# LOC100790239, NAD(P)-bd_dom domain-containing protein in Glycine max

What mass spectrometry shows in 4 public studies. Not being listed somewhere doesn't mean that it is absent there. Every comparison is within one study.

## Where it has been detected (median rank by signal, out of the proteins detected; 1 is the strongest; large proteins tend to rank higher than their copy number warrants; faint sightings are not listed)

• leaf (Glycine max with Tetranychus urticae); #240 of 840 (1 study)
• leaf; #420 of 1800 (4 studies, 110 to 760)

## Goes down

• Tetranychus urticae infestation (21 days) vs not infested — leaves of soybean plants (Glycine max) — 3.8× (n=3)